# CL 82:5

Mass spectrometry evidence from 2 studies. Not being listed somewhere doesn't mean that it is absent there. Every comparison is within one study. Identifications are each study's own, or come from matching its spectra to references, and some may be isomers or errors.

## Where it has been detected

- kidney (Mus musculus)	2 studies
- retina (Mus musculus)	1 study
- sciatic nerve (Mus musculus)	1 study
- blood plasma (Mus musculus)	1 study